Drosophila melanogaster Acp63F, Accessory gland protein 63F, isoform B [A0A0S0WIC6]

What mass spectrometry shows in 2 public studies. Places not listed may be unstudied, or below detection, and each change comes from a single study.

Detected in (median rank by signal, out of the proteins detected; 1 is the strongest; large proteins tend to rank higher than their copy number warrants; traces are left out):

• female reproductive tract  no. 240 of 1700 (1 study)
• male accessory gland  no. 810 of 1500 (1 study)

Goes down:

• P. entomophila infection (16 h) vs uninfected — dissected guts of adult male Drosophila melanogaster — quantified only in male uninfected (n=5)